HDGF like 3 (HDGFL3) in Sus scrofa [A0A287AUY5]

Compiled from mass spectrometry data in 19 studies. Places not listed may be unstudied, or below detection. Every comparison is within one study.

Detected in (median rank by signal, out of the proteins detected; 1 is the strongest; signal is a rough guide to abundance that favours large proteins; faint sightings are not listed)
- cerebral cortex | no. 340 of 4600 (1 study)
- cecum | no. 680 of 3500 (1 study)
- lung | no. 910 of 4600 (1 study)
- glomerulus | no. 700 of 1400 (1 study)
- airway leukocytes | no. 1000 of 2400 (1 study)
- lung lower lobe | no. 1200 of 3200 (1 study)
- endometrium | no. 1600 of 5100 (1 study)
- lung upper lobe | no. 1200 of 2900 (1 study)
- heart left ventricle | no. 1600 of 3500 (1 study)
- heart | no. 1400 of 2400 (1 study)
- anterior pituitary cells | no. 2400 of 6400 (1 study)
- fermented sausage (Sus scrofa with Lactococcus lactis) | no. 1300 of 1900 (1 study)
- pituitary gland | no. 2500 of 6400 (1 study)
- proximal colon | no. 1800 of 3500 (1 study)
- ileum | no. 1900 of 3300 (1 study)
- lung | no. 2400 of 4200 (2 studies, 820 to 4000)
- longissimus dorsi muscle | no. 2700 of 5100 (1 study)
- pancreas | no. 3300 of 6500 (2 studies, 2600 to 4100)
- liver | no. 3800 of 5600 (1 study)
- pancreatic ductal organoids | no. 5400 of 8300 (1 study)

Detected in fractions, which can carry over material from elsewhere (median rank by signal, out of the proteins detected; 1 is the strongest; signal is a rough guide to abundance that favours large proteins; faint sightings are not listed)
- artery, decellularized extracellular matrix | no. 470 of 2400 (1 study)

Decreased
- 6 months vs 0 months old, large-body Lijiang pigs — longissimus dorsi muscle of large-body Lijiang pigs — 1.6x (n=3)